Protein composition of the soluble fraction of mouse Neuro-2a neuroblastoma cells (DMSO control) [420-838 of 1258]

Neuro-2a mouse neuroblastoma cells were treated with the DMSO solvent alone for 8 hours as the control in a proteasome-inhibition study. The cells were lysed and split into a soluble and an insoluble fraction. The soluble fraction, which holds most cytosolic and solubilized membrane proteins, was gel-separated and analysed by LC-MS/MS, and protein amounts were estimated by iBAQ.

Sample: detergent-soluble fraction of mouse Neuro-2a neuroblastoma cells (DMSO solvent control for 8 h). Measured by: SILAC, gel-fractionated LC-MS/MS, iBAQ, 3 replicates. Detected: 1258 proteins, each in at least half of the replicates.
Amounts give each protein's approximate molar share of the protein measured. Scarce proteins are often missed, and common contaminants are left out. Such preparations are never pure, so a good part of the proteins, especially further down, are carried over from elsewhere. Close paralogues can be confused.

Hnrnpd – Heterogeneous nuclear ribonucleoprotein D0  0.035%
Aimp2 – Aminoacyl tRNA synthase complex-interacting multifunctional protein 2  0.035%
Oat – Ornithine aminotransferase, mitochondrial  0.035%
Eif3e – Eukaryotic translation initiation factor 3 subunit E  0.035%
Cyc1 – Cytochrome c1, heme protein, mitochondrial  0.035%
Sptan1 – Spectrin alpha chain, non-erythrocytic 1  0.035%
Clic4 – Chloride intracellular channel protein 4  0.034%
Cdk1 – Cyclin-dependent kinase 1  0.034%
Psmb6 – Proteasome subunit beta type-6  0.034%
Dhfr – Dihydrofolate reductase  0.034%
Atp6v1a – V-type proton ATPase catalytic subunit A  0.034%
Tars1 – Threonine--tRNA ligase 1, cytoplasmic  0.034%
Anp32e – Acidic leucine-rich nuclear phosphoprotein 32 family member E  0.033%
Lamp1 – Lysosome-associated membrane glycoprotein 1  0.033%
Psme1 – Proteasome activator complex subunit 1  0.033%
Plod3 – Multifunctional procollagen lysine hydroxylase and glycosyltransferase LH3  0.033%
Pdhb – Pyruvate dehydrogenase E1 component subunit beta, mitochondrial  0.033%
Sec61g – Protein transport protein Sec61 subunit gamma  0.033%
Shmt1 – Serine hydroxymethyltransferase, cytosolic  0.032%
Abracl – Costars family protein ABRACL  0.032%, found in 2 of 3
Dync1h1 – Cytoplasmic dynein 1 heavy chain 1  0.032%
Ybx1 – Y-box-binding protein 1  0.032%, found in 2 of 3
Ggt7 – Glutathione hydrolase 7  0.032%
Usp5 – Ubiquitin carboxyl-terminal hydrolase 5  0.032%
Srp14 – Signal recognition particle 14 kDa protein  0.032%, found in 2 of 3
Atp1a1 – Sodium/potassium-transporting ATPase subunit alpha-1  0.032%
Hprt1 – Hypoxanthine-guanine phosphoribosyltransferase  0.032%
Eif3m – Eukaryotic translation initiation factor 3 subunit M  0.032%
Rars1 – Arginine--tRNA ligase, cytoplasmic  0.031%
Manf – Mesencephalic astrocyte-derived neurotrophic factor  0.031%
Kpna2 – Importin subunit alpha-1  0.031%
Fv4 – MLV-related proviral Env polyprotein  0.031%
Tubb6 – Tubulin beta-6 chain  0.031%
Prkar1a – cAMP-dependent protein kinase type I-alpha regulatory subunit  0.031%
Pam16 – Mitochondrial import inner membrane translocase subunit TIM16  0.03%, found in 2 of 3
Rab10 – Ras-related protein Rab-10  0.03%
Arpc3 – Actin-related protein 2/3 complex subunit 3  0.03%
Cse1l – Exportin-2  0.03%
Slc33a1 – Acetyl-coenzyme A transporter 1  0.03%, found in 2 of 3
Dynlrb1 – Dynein light chain roadblock-type 1  0.03%
Cdc42 – Cell division control protein 42 homolog  0.03%
Tmem33 – Transmembrane protein 33  0.029%
Dars1 – Aspartate--tRNA ligase, cytoplasmic  0.029%
Dpysl2 – Dihydropyrimidinase-related protein 2  0.029%
Pfdn5 – Prefoldin subunit 5  0.029%
Sarnp – SAP domain-containing ribonucleoprotein  0.029%
Alyref/Alyref2 – THO complex subunit 4  0.029%
Iars1 – Isoleucine--tRNA ligase, cytoplasmic  0.029%
Copz1 – Coatomer subunit zeta-1  0.029%
Lars1 – Leucine--tRNA ligase, cytoplasmic  0.029%
Actr2 – Actin-related protein 2  0.028%
Tomm22 – Mitochondrial import receptor subunit TOM22 homolog  0.028%
Eef1a2 – Elongation factor 1-alpha 2  0.028%
S100a10 – Protein S100-A10  0.028%, found in 2 of 3
Ddx3x/D1Pas1/Ddx3y – ATP-dependent RNA helicase DDX3X  0.028%
Tpm4 – Tropomyosin alpha-4 chain  0.028%
Surf4 – Surfeit locus protein 4  0.028%
Stt3a – Dolichyl-diphosphooligosaccharide--protein glycosyltransferase subunit STT3A  0.028%
Eif3k – Eukaryotic translation initiation factor 3 subunit K  0.027%
Stmn2 – Stathmin-2  0.027%
Timm8a1/Timm8a2 – Mitochondrial import inner membrane translocase subunit Tim8 A  0.027%
Dstn – Destrin  0.027%
Eif3c – Eukaryotic translation initiation factor 3 subunit C  0.027%
Lbr – Delta(14)-sterol reductase LBR  0.027%
Serbp1 – SERPINE1 mRNA-binding protein 1  0.026%
Capzb – F-actin-capping protein subunit beta  0.026%
G6pdx – Glucose-6-phosphate 1-dehydrogenase X  0.026%
Pdha1 – Pyruvate dehydrogenase E1 component subunit alpha, somatic form, mitochondrial  0.026%
Actn1 – Alpha-actinin-1  0.026%
Cnpy2 – Protein canopy homolog 2  0.026%
Septin7 – Septin-7  0.026%
Emb – Embigin  0.026%
Get3 – ATPase GET3  0.025%
Ddost – Dolichyl-diphosphooligosaccharide--protein glycosyltransferase 48 kDa subunit  0.025%
Cox6b1 – Cytochrome c oxidase subunit 6B1  0.025%
Fis1 – Mitochondrial fission 1 protein  0.025%
Timm50 – Mitochondrial import inner membrane translocase subunit TIM50  0.025%
Septin2 – Septin-2  0.025%
Eloc – Elongin-C  0.024%
Bpnt1 – 3'(2'),5'-bisphosphate nucleotidase 1  0.024%
Pcna – Proliferating cell nuclear antigen  0.024%
Ddah1 – N(G),N(G)-dimethylarginine dimethylaminohydrolase 1  0.024%
Wars1 – Tryptophan--tRNA ligase, cytoplasmic  0.024%
Psmd13 – 26S proteasome non-ATPase regulatory subunit 13  0.024%
Sptbn1 – Spectrin beta chain, non-erythrocytic 1  0.024%
Psmd7 – 26S proteasome non-ATPase regulatory subunit 7  0.024%
Pgrmc2 – Membrane-associated progesterone receptor component 2  0.024%
Hk1 – Hexokinase-1  0.024%
Nsun2 – RNA cytosine C(5)-methyltransferase NSUN2  0.024%
Pfn2 – Profilin-2  0.024%
Psma4 – Proteasome subunit alpha type-4  0.024%
Ptrh2 – Peptidyl-tRNA hydrolase 2, mitochondrial  0.024%
Scarb2 – Lysosome membrane protein 2  0.024%
Ssb – Lupus La protein homolog  0.023%
Mat2a – S-adenosylmethionine synthase isoform type-2  0.023%
Ero1a – ERO1-like protein alpha  0.023%
Pycr2 – Pyrroline-5-carboxylate reductase 2  0.023%
C1qbp – Complement component 1 Q subcomponent-binding protein, mitochondrial  0.023%
Pitrm1 – Presequence protease, mitochondrial  0.023%
Eif2s1 – Eukaryotic translation initiation factor 2 subunit 1  0.023%
Pycr3 – Pyrroline-5-carboxylate reductase 3  0.023%
Arpc2 – Actin-related protein 2/3 complex subunit 2  0.022%
Psmc6 – 26S proteasome regulatory subunit 10B  0.022%
Mcm7 – DNA replication licensing factor MCM7  0.022%
Stoml2 – Stomatin-like protein 2, mitochondrial  0.022%
Ruvbl2 – RuvB-like 2  0.022%
Mcm2 – DNA replication licensing factor MCM2  0.022%
Rangap1 – Ran GTPase-activating protein 1  0.022%
Aimp1 – Aminoacyl tRNA synthase complex-interacting multifunctional protein 1  0.022%
Ak1 – Adenylate kinase isoenzyme 1  0.022%
Oxct1 – Succinyl-CoA:3-ketoacid coenzyme A transferase 1, mitochondrial  0.022%
Tnpo1 – Transportin-1  0.021%
Lap3 – Cytosol aminopeptidase  0.021%
Prmt1 – Protein arginine N-methyltransferase 1  0.021%
Rab1b – Ras-related protein Rab-1B  0.021%
Gstm5 – Glutathione S-transferase Mu 5  0.021%
Sdha – Succinate dehydrogenase [ubiquinone] flavoprotein subunit, mitochondrial  0.021%
Psmd2 – 26S proteasome non-ATPase regulatory subunit 2  0.021%
Atp6v1b2 – V-type proton ATPase subunit B, brain isoform  0.021%
RTRAF – RNA transcription, translation and transport factor protein  0.021%
Tufm – Elongation factor Tu, mitochondrial  0.021%
Csnk2a1 – Casein kinase II subunit alpha  0.021%
Ppp1ca – Serine/threonine-protein phosphatase PP1-alpha catalytic subunit  0.021%
Txn2 – Thioredoxin, mitochondrial  0.02%, found in 2 of 3
Eif4g1 – Eukaryotic translation initiation factor 4 gamma 1  0.02%
Psmd8 – 26S proteasome non-ATPase regulatory subunit 8  0.02%
Glrx3 – Glutaredoxin-3  0.02%
Paics – Bifunctional phosphoribosylaminoimidazole carboxylase/phosphoribosylaminoimidazole succinocarboxamide synthetase  0.02%
Gstm1/Gstm7/Gstm3 – Glutathione S-transferase Mu 1  0.02%
Snx3 – Sorting nexin-3  0.02%
Prkcsh – Glucosidase 2 subunit beta  0.02%
Vat1 – Synaptic vesicle membrane protein VAT-1 homolog  0.02%
Psmb7 – Proteasome subunit beta type-7  0.02%
Mapk1 – Mitogen-activated protein kinase 1  0.02%
Pfdn6 – Prefoldin subunit 6  0.02%, found in 2 of 3
Vps35 – Vacuolar protein sorting-associated protein 35  0.02%
Uchl3/Uchl4 – Ubiquitin carboxyl-terminal hydrolase isozyme L3  0.019%, found in 2 of 3
Rab18 – Ras-related protein Rab-18  0.019%
Tcea1 – Transcription elongation factor A protein 1  0.019%
Khsrp – Far upstream element-binding protein 2  0.019%
Lamtor3 – Ragulator complex protein LAMTOR3  0.019%
Fubp1 – Far upstream element-binding protein 1  0.019%
Gng2 – Guanine nucleotide-binding protein G(I)/G(S)/G(O) subunit gamma-2  0.018%, found in 2 of 3
Micos13 – MICOS complex subunit MIC13  0.018%
Casp3 – Caspase-3  0.018%
Ciapin1 – Anamorsin  0.018%
Itgb1 – Integrin beta-1  0.018%
Dcps – m7GpppX diphosphatase  0.018%
Rab2a/Rab2b – Ras-related protein Rab-2A  0.018%
U2af1/U2af1l4 – Splicing factor U2AF 35 kDa subunit  0.018%
Apex1 – DNA repair nuclease/redox regulator APEX1  0.018%
Ahcy – Adenosylhomocysteinase  0.018%
Elavl2 – ELAV-like protein 2  0.018%
Etf1 – Eukaryotic peptide chain release factor subunit 1  0.018%
Syncrip – Heterogeneous nuclear ribonucleoprotein Q  0.017%
Skp1 – S-phase kinase-associated protein 1  0.017%
Pck2 – Phosphoenolpyruvate carboxykinase [GTP], mitochondrial  0.017%
Cmpk1 – UMP-CMP kinase  0.017%
Mpst – 3-mercaptopyruvate sulfurtransferase  0.017%
Lsm2 – U6 snRNA-associated Sm-like protein LSm2  0.017%, found in 2 of 3
Mtx2 – Metaxin-2  0.017%
Cth – Cystathionine gamma-lyase  0.017%
Mcm5 – DNA replication licensing factor MCM5  0.017%
Plcxd3 – PI-PLC X domain-containing protein 3  0.017%
Elavl1 – ELAV-like protein 1  0.017%
Gspt1 – Eukaryotic peptide chain release factor GTP-binding subunit ERF3A  0.017%
Dpy30 – Protein dpy-30 homolog  0.017%
Prep – Prolyl endopeptidase  0.017%
Rad23b – UV excision repair protein RAD23 homolog B  0.017%
Arhgdib – Rho GDP-dissociation inhibitor 2  0.017%, found in 2 of 3
Slc16a1 – Monocarboxylate transporter 1  0.017%
Gnao1 – Guanine nucleotide-binding protein G(o) subunit alpha  0.016%, found in 2 of 3
Tln1 – Talin-1  0.016%
Timm9 – Mitochondrial import inner membrane translocase subunit Tim9  0.016%, found in 2 of 3
Sgta – Small glutamine-rich tetratricopeptide repeat-containing protein alpha  0.016%
G3bp1 – Ras GTPase-activating protein-binding protein 1  0.016%
Eif3i – Eukaryotic translation initiation factor 3 subunit I  0.016%
Adsl – Adenylosuccinate lyase  0.016%
Sec61a1 – Protein transport protein Sec61 subunit alpha isoform 1  0.016%
Prpf19 – Pre-mRNA-processing factor 19  0.016%, found in 2 of 3
Hint2 – Adenosine 5'-monophosphoramidase HINT2  0.016%
Dnaja1 – DnaJ homolog subfamily A member 1  0.016%
Cops8 – COP9 signalosome complex subunit 8  0.016%, found in 2 of 3
Basp1 – Brain acid soluble protein 1  0.016%, found in 2 of 3
Arpc5 – Actin-related protein 2/3 complex subunit 5  0.016%
Ssbp1 – Single-stranded DNA-binding protein, mitochondrial  0.015%, found in 2 of 3
Psmc4 – 26S proteasome regulatory subunit 6B  0.015%
Eif3l – Eukaryotic translation initiation factor 3 subunit L  0.015%
Nup85 – Nuclear pore complex protein Nup85  0.015%, found in 2 of 3
Cox5b – Cytochrome c oxidase subunit 5B, mitochondrial  0.015%
Pcbd1 – Pterin-4-alpha-carbinolamine dehydratase  0.015%, found in 2 of 3
Ap1b1 – AP-1 complex subunit beta-1  0.015%
Chchd3 – MICOS complex subunit Mic19  0.015%, found in 2 of 3
Hadha – Trifunctional enzyme subunit alpha, mitochondrial  0.015%
Adss2 – Adenylosuccinate synthetase isozyme 2  0.015%
Taldo1 – Transaldolase  0.015%
Eif3h – Eukaryotic translation initiation factor 3 subunit H  0.015%
Ptpa – Serine/threonine-protein phosphatase 2A activator  0.015%
Tmed2 – Transmembrane emp24 domain-containing protein 2  0.015%
Ostc – Oligosaccharyltransferase complex subunit OSTC  0.015%
Hsd17b12 – Very-long-chain 3-oxoacyl-CoA reductase  0.014%
Pgls – 6-phosphogluconolactonase  0.014%
Mcm3 – DNA replication licensing factor MCM3  0.014%
Hadh – Hydroxyacyl-coenzyme A dehydrogenase, mitochondrial  0.014%
Coa3 – Cytochrome c oxidase assembly factor 3 homolog, mitochondrial  0.014%, found in 2 of 3
Cisd2 – CDGSH iron-sulfur domain-containing protein 2  0.014%
Lypla2 – Acyl-protein thioesterase 2  0.014%
Snrpf – Small nuclear ribonucleoprotein F  0.014%
Nap1l4 – Nucleosome assembly protein 1-like 4  0.014%
Eif3g – Eukaryotic translation initiation factor 3 subunit G  0.014%
Grpel1 – GrpE protein homolog 1, mitochondrial  0.014%
Pea15 – Astrocytic phosphoprotein PEA-15  0.014%
Psmc5 – 26S proteasome regulatory subunit 8  0.014%
Elovl1 – Very long chain fatty acid elongase 1  0.014%
Hnrnph1/Hnrnph2 – Heterogeneous nuclear ribonucleoprotein H  0.014%
Rab14 – Ras-related protein Rab-14  0.014%
Calu – Calumenin  0.014%
Eif3d – Eukaryotic translation initiation factor 3 subunit D  0.014%
Pcmt1 – Protein-L-isoaspartate(D-aspartate) O-methyltransferase  0.014%
Khdrbs1 – KH domain-containing, RNA-binding, signal transduction-associated protein 1  0.014%
Tfrc – Transferrin receptor protein 1  0.014%
Pcbp3 – Poly(rC)-binding protein 3  0.013%
Actr3 – Actin-related protein 3  0.013%
Drc7 – Dynein regulatory complex subunit 7  0.013%, found in 2 of 3
Mydgf – Myeloid-derived growth factor  0.013%, found in 2 of 3
Impdh2 – Inosine-5'-monophosphate dehydrogenase 2  0.013%
Fth1 – Ferritin heavy chain  0.013%
Trim28 – Transcription intermediary factor 1-beta  0.013%
Psmd14 – 26S proteasome non-ATPase regulatory subunit 14  0.013%, found in 2 of 3
Mcm6 – DNA replication licensing factor MCM6  0.013%
Psmd12 – 26S proteasome non-ATPase regulatory subunit 12  0.013%
Naca – Nascent polypeptide-associated complex subunit alpha, muscle-specific form  0.013%
Stk3/Stk4 – Serine/threonine-protein kinase 3  0.013%
Arl3 – ADP-ribosylation factor-like protein 3  0.013%
Mars1 – Methionine--tRNA ligase, cytoplasmic  0.013%, found in 2 of 3
Ipo9 – Importin-9  0.013%
Ppp2cb/Ppp2ca – Serine/threonine-protein phosphatase 2A catalytic subunit beta isoform  0.013%
Ddx1 – ATP-dependent RNA helicase DDX1  0.013%
Ndufa9 – NADH dehydrogenase [ubiquinone] 1 alpha subcomplex subunit 9, mitochondrial  0.013%
Uqcrfs1 – Cytochrome b-c1 complex subunit Rieske, mitochondrial  0.013%, found in 2 of 3
Strap – Serine-threonine kinase receptor-associated protein  0.013%
Tmem109 – Voltage-gated monoatomic cation channel TMEM109  0.013%
Sf3b6 – Splicing factor 3B subunit 6  0.012%
Dlat – Dihydrolipoyllysine-residue acetyltransferase component of pyruvate dehydrogenase complex, mitochondrial  0.012%
Ckap4 – Cytoskeleton-associated protein 4  0.012%
Marcksl1 – MARCKS-related protein  0.012%, found in 2 of 3
Bax – Apoptosis regulator BAX  0.012%
Slc7a5 – Large neutral amino acids transporter small subunit 1  0.012%
Gdi1 – Rab GDP dissociation inhibitor alpha  0.012%
Rtn4 – Reticulon-4  0.012%
Mcm4 – DNA replication licensing factor MCM4  0.012%
Ddx21 – Nucleolar RNA helicase 2  0.012%
Sf3b3 – Splicing factor 3B subunit 3  0.012%
Ola1 – Obg-like ATPase 1  0.012%
Galk1 – Galactokinase  0.012%
Hnrnpa3 – Heterogeneous nuclear ribonucleoprotein A3  0.012%
Hars1/Hars2 – Histidine--tRNA ligase, cytoplasmic  0.012%, found in 2 of 3
Lsm8 – U6 snRNA-associated Sm-like protein LSm8  0.012%
Kpna4 – Importin subunit alpha-3  0.012%
Hspb8 – Heat shock protein beta-8  0.012%
Derl1 – Derlin-1  0.012%, found in 2 of 3
Hnrnpa0 – Heterogeneous nuclear ribonucleoprotein A0  0.012%
Tsfm – Elongation factor Ts, mitochondrial  0.012%
Glo1 – Lactoylglutathione lyase  0.012%
Prdx5 – Peroxiredoxin-5, mitochondrial  0.012%, found in 2 of 3
Slc16a3 – Monocarboxylate transporter 4  0.012%, found in 2 of 3
Trap1 – Heat shock protein 75 kDa, mitochondrial  0.012%
Ndufa6 – NADH dehydrogenase [ubiquinone] 1 alpha subcomplex subunit 6  0.012%, found in 2 of 3
Usp14 – Ubiquitin carboxyl-terminal hydrolase 14  0.012%
Dld – Dihydrolipoyl dehydrogenase, mitochondrial  0.012%
Mrpl53 – Large ribosomal subunit protein mL53  0.012%
Atp6v1c1 – V-type proton ATPase subunit C 1  0.011%
Ubqln2 – Ubiquilin-2  0.011%, found in 2 of 3
Mpc2 – Mitochondrial pyruvate carrier 2  0.011%, found in 2 of 3
Sumo1 – Small ubiquitin-related modifier 1  0.011%
Hdlbp – Vigilin  0.011%
Tecr – Very-long-chain enoyl-CoA reductase  0.011%
Psmc2 – 26S proteasome regulatory subunit 7  0.011%, found in 2 of 3
Capns1 – Calpain small subunit 1  0.011%
Snu13 – NHP2-like protein 1  0.011%, found in 2 of 3
Cars1 – Cysteine--tRNA ligase, cytoplasmic  0.011%
Ncam1 – Neural cell adhesion molecule 1  0.011%
Timm8b – Mitochondrial import inner membrane translocase subunit Tim8 B  0.011%
Rsu1 – Ras suppressor protein 1  0.011%
Psmg3 – Proteasome assembly chaperone 3  0.011%
Bzw2 – eIF5-mimic protein 1  0.011%
Atxn10 – Ataxin-10  0.011%
Ndufs3 – NADH dehydrogenase [ubiquinone] iron-sulfur protein 3, mitochondrial  0.011%, found in 2 of 3
Immt – MICOS complex subunit Mic60  0.011%
Glrx5 – Glutaredoxin-related protein 5, mitochondrial  0.011%, found in 2 of 3
Vcl – Vinculin  0.01%
Csnk2b – Casein kinase II subunit beta  0.01%
Txnrd1 – Thioredoxin reductase 1, cytoplasmic  0.01%
Rad18 – E3 ubiquitin-protein ligase RAD18  0.01%, found in 2 of 3
Esyt1 – Extended synaptotagmin-1  0.01%
Dnaja2 – DnaJ homolog subfamily A member 2  0.01%
Psmd11 – 26S proteasome non-ATPase regulatory subunit 11  0.01%
Cops3 – COP9 signalosome complex subunit 3  0.01%
Umps – Uridine 5'-monophosphate synthase  0.01%
Zc3hc1 – Zinc finger C3HC-type protein 1  0.01%, found in 2 of 3
Eif6 – Eukaryotic translation initiation factor 6  0.01%, found in 2 of 3
Creg1 – Protein CREG1  0.01%
Lmnb1 – Lamin-B1  0.01%
Txndc17 – Thioredoxin domain-containing protein 17  0.01%
Lman2 – Vesicular integral-membrane protein VIP36  0.01%, found in 2 of 3
Dnpep – Aspartyl aminopeptidase  0.01%
Cyrib – CYFIP-related Rac1 interactor B  0.01%
Mrto4 – mRNA turnover protein 4 homolog  0.0099%, found in 2 of 3
Copg2 – Coatomer subunit gamma-2  0.0099%
Sf3b5 – Splicing factor 3B subunit 5  0.0099%, found in 2 of 3
Psmc3 – 26S proteasome regulatory subunit 6A  0.0099%
Nmt1 – Glycylpeptide N-tetradecanoyltransferase 1  0.0098%
Txnl1 – Thioredoxin-like protein 1  0.0096%
Psmd1 – 26S proteasome non-ATPase regulatory subunit 1  0.0096%
Eif2s3x/Eif2s3y – Eukaryotic translation initiation factor 2 subunit 3, X-linked  0.0095%, found in 2 of 3
Ndufa2 – NADH dehydrogenase [ubiquinone] 1 alpha subcomplex subunit 2  0.0095%, found in 2 of 3
Atp5pf – ATP synthase peripheral stalk subunit F6, mitochondrial  0.0095%, found in 2 of 3
Ndufa13 – NADH dehydrogenase [ubiquinone] 1 alpha subcomplex subunit 13  0.0094%, found in 2 of 3
Septin11 – Septin-11  0.0093%, found in 2 of 3
Prpsap1 – Phosphoribosyl pyrophosphate synthase-associated protein 1  0.0093%
Cavin2 – Caveolae-associated protein 2  0.0093%
Hm13 – Signal peptide peptidase  0.0093%
Farsa – Phenylalanine--tRNA ligase alpha subunit  0.0093%
Slc25a12 – Electrogenic aspartate/glutamate antiporter SLC25A12, mitochondrial  0.0092%
Copb1 – Coatomer subunit beta  0.0091%
Atp6v0d1 – V-type proton ATPase subunit d 1  0.0091%
Hdac1/Hdac2 – Histone deacetylase 1  0.009%
Eif4e – Eukaryotic translation initiation factor 4E  0.009%
Srsf6/Srsf4 – Serine/arginine-rich splicing factor 6  0.009%, found in 2 of 3
Tor1aip2 – Torsin-1A-interacting protein 2, isoform IFRG15  0.0089%
Snrnp70 – U1 small nuclear ribonucleoprotein 70 kDa  0.0088%
Acadl – Long-chain specific acyl-CoA dehydrogenase, mitochondrial  0.0088%
Cad – Multifunctional protein CAD  0.0088%
H2-K1 – H-2 class I histocompatibility antigen, K-K alpha chain  0.0088%
Slc1a5 – Neutral amino acid transporter B(0)  0.0087%
Gna11 – Guanine nucleotide-binding protein subunit alpha-11  0.0087%
Gls – Glutaminase kidney isoform, mitochondrial  0.0087%
Rrm1 – Ribonucleoside-diphosphate reductase large subunit  0.0087%
Gart – Trifunctional purine biosynthetic protein adenosine-3  0.0086%
Flnc – Filamin-C  0.0086%
Gatd3 – Glutamine amidotransferase-like class 1 domain-containing protein 3, mitochondrial  0.0086%
Vps29 – Vacuolar protein sorting-associated protein 29  0.0085%, found in 2 of 3
Pdcd6 – Programmed cell death protein 6  0.0085%, found in 2 of 3
Mmgt1 – ER membrane protein complex subunit 5  0.0085%
P4ha1 – Prolyl 4-hydroxylase subunit alpha-1  0.0085%, found in 2 of 3
Psmc1 – 26S proteasome regulatory subunit 4  0.0084%, found in 2 of 3
Lrrc47 – Leucine-rich repeat-containing protein 47  0.0084%
Myg1 – MYG1 exonuclease  0.0084%
Ddt – D-dopachrome decarboxylase  0.0084%, found in 2 of 3
Hmox2 – Heme oxygenase 2  0.0084%, found in 2 of 3
Tpr – Nucleoprotein TPR  0.0084%
Asah1 – Acid ceramidase  0.0083%
Gps1 – COP9 signalosome complex subunit 1  0.0082%
Actr1b – Beta-centractin  0.0082%
Plod1 – Procollagen-lysine,2-oxoglutarate 5-dioxygenase 1  0.0081%
Rala/Ralb – Ras-related protein Ral-A  0.008%, found in 2 of 3
Gaa – Lysosomal alpha-glucosidase  0.008%
Gfm1 – Elongation factor G, mitochondrial  0.008%
Ctps1 – CTP synthase 1  0.0079%
Cyb5r1 – NADH-cytochrome b5 reductase 1  0.0079%
Fam162a – Protein FAM162A  0.0078%
Selenof – Selenoprotein F  0.0078%
Eif5b – Eukaryotic translation initiation factor 5B  0.0078%
Puf60 – Poly(U)-binding-splicing factor PUF60  0.0078%, found in 2 of 3
Xpnpep1 – Xaa-Pro aminopeptidase 1  0.0077%
Pfkp – ATP-dependent 6-phosphofructokinase, platelet type  0.0077%
Mtap – S-methyl-5'-thioadenosine phosphorylase  0.0077%, found in 2 of 3
Psmd3 – 26S proteasome non-ATPase regulatory subunit 3  0.0076%, found in 2 of 3
Lmna – Prelamin-A/C  0.0076%, found in 2 of 3
Slirp – SRA stem-loop-interacting RNA-binding protein, mitochondrial  0.0076%
Eif4a3 – Eukaryotic initiation factor 4A-III  0.0076%
Ddb1 – DNA damage-binding protein 1  0.0076%
Snrpn/Snrpb – Small nuclear ribonucleoprotein-associated protein N  0.0075%
Mrpl23 – Large ribosomal subunit protein uL23m  0.0075%, found in 2 of 3
Me2 – NAD-dependent malic enzyme, mitochondrial  0.0075%, found in 2 of 3
Copa – Coatomer subunit alpha  0.0074%
Mtch2 – Mitochondrial carrier homolog 2  0.0074%
Dnajb11 – DnaJ homolog subfamily B member 11  0.0073%
Prkaca – cAMP-dependent protein kinase catalytic subunit alpha  0.0073%
Psmd6 – 26S proteasome non-ATPase regulatory subunit 6  0.0072%
Bzw1 – eIF5-mimic protein 2  0.0072%
Ncstn – Nicastrin  0.0072%
Ndufb10 – NADH dehydrogenase [ubiquinone] 1 beta subcomplex subunit 10  0.0071%
Plec – Plectin  0.0071%
Plxna1 – Plexin-A1  0.0071%
Dynll1/Dynll2 – Dynein light chain 1, cytoplasmic  0.007%, found in 2 of 3
Glud1 – Glutamate dehydrogenase 1, mitochondrial  0.0069%
Ephx1 – Epoxide hydrolase 1  0.0069%, found in 2 of 3
Atad3a – ATPase family AAA domain-containing protein 3A  0.0069%
Abce1 – ATP-binding cassette sub-family E member 1  0.0069%
Pfas – Phosphoribosylformylglycinamidine synthase  0.0068%
Ube2m – NEDD8-conjugating enzyme Ubc12  0.0067%, found in 2 of 3
Kif5b – Kinesin-1 heavy chain  0.0067%
Lmf2 – Lipase maturation factor 2  0.0067%
Cul3 – Cullin-3  0.0067%
Gna13 – Guanine nucleotide-binding protein subunit alpha-13  0.0067%
Por – NADPH--cytochrome P450 reductase  0.0067%
Cops6 – COP9 signalosome complex subunit 6  0.0067%
Arf4 – ADP-ribosylation factor 4  0.0067%
Mapre1 – Microtubule-associated protein RP/EB family member 1  0.0066%, found in 2 of 3
Snrpa – U1 small nuclear ribonucleoprotein A  0.0066%, found in 2 of 3
Mrpl10 – Large ribosomal subunit protein uL10m  0.0065%
Suclg2 – Succinate--CoA ligase [GDP-forming] subunit beta, mitochondrial  0.0065%
Luc7l2/Luc7l – Putative RNA-binding protein Luc7-like 2  0.0065%, found in 2 of 3
Crmp1 – Dihydropyrimidinase-related protein 1  0.0064%
Ilf2 – Interleukin enhancer-binding factor 2  0.0064%
Pdxk – Pyridoxal kinase  0.0064%, found in 2 of 3
Uso1 – General vesicular transport factor p115  0.0064%, found in 2 of 3
Msn – Moesin  0.0064%
Arpc1b – Actin-related protein 2/3 complex subunit 1B  0.0063%, found in 2 of 3
Banf1 – Barrier-to-autointegration factor  0.0063%
Stom – Stomatin  0.0063%
Aldh9a1 – 4-trimethylaminobutyraldehyde dehydrogenase  0.0063%
Afg2a/Katnal2 – ATPase family gene 2 protein homolog A  0.0063%, found in 2 of 3
Tomm70 – Mitochondrial import receptor subunit TOM70  0.0062%
Nup155 – Nuclear pore complex protein Nup155  0.0062%
Ap2b1 – AP-2 complex subunit beta  0.0062%
Lgmn – Legumain  0.0062%
Snx12 – Sorting nexin-12  0.0061%